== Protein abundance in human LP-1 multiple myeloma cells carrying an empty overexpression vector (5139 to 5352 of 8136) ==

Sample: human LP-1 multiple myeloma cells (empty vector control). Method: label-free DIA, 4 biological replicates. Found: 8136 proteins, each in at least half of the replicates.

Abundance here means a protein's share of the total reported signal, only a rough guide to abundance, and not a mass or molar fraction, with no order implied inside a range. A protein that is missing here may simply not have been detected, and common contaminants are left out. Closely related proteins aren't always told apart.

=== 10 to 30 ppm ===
* ABCA3
* ABCB7
* ACTR8
* ALDH1L1
* ALDH4A1
* ALKBH4
* ANAPC10
* ANAPC16
* ANKS1A
* APOOL
* ARG2
* ARHGAP27
* ARID4A
* ARK2N
* ASPM
* ATG13
* ATP7A
* ATXN7
* BAD
* BAG3
* BBOX1
* BCS1L
* BLOC1S4
* BLOC1S5
* BLTP3A
* BRAT1
* BRCA1
* CALCOCO1
* CASC3
* CCDC137
* CCDC90B
* CCSER1
* CD58
* CD99L2
* CDC26
* CDC37L1
* CDK2AP1
* CDK5RAP1
* CENATAC
* CEP43
* CEP44
* CEP76
* CERS6
* CFL2
* CHKA
* CHKB
* CHURC1
* CLGN
* CLIP2
* CMC4
* CNOT4
* CNTNAP1
* CPB2
* CRYBG1
* CYB5A
* DCAF16
* DDHD1
* DECR2
* DENND10
* DGKZ
* DHRS7B
* DOCK9
* DPCD
* DTD1
* DTL
* DTNBP1
* EARS2
* EHBP1
* ELF2
* EMC10
* EPB41L1
* EVI2B
* FAM20B
* FBLN1
* FBXO45
* FOXO1
* FRMD8
* FUCA2
* GPAT4
* GPT2
* GTF2A2
* GTF2H4
* HAUS1
* HAUS4
* HAUS7
* HELB
* HMBOX1
* IL4I1
* ILRUN
* INPP1
* JMJD1C
* KANK1
* KAT7
* KDM2B
* KDM6A
* KHDRBS2
* KIF18B
* KIF1C
* KRIT1
* KRT18
* LACTB
* LETMD1
* LIN54
* LIX1L
* LPCAT4
* MANEA
* MAPKAPK3
* MED19
* MED27
* METTL15
* METTL5
* Mgu
* MICALL1
* MIEF1
* MNT
* MPPED2
* MTG2
* MTHFR
* MTNAP1
* MYO1D
* MZT1
* NAP1L5
* NCAPG2
* NCK2
* NDE1
* NDFIP1
* NDUFAF5
* NDUFB2
* NFIA
* NFX1
* NKAPD1
* NPRL3
* NSMAF
* NT5E
* NUMBL
* OSGEPL1
* PACSIN3
* PDCD2
* PDPK1
* PHAF1
* PHKG2
* PIEZO1
* PIP5K1C
* PISD
* PKNOX1
* PKP4
* PODXL
* POLE4
* POLGARF
* POLR2M
* POT1
* PPM1H
* PPP1R12C
* PPP1R35
* PPP3CC
* PRR11
* PYROXD1
* RAB29
* RASA2
* REEP4
* RFFL
* RFXAP
* RLF
* ROBO1
* RPAP2
* RPS6KA5
* RRAD
* RREB1
* RWDD4
* RYBP
* SAMD9
* SAMHD1
* SELPLG
* SIK3
* SLC25A19
* SLC2A5
* SMARCAL1
* SMC1B
* SPPL2A
* SPTLC1
* SRSF8
* STK17B
* TAF3
* TAF5L
* TASOR2
* TATDN3
* TAX1BP1
* TBP
* TDG
* TDRD7
* TENT2
* THAP12
* THEM4
* THTPA
* TLK2
* TRIT1
* TRMT13
* TSEN2
* UAP1L1
* UBAC1
* UNC119B
* UNG
* VPS13A
* VPS37C
* WDR83
* WRN
* WWP2
* ZC2HC1A
* ZFAND2B
* ZHX3
* ZNF143
* ZNF280D
* ZNF787
* ZZZ3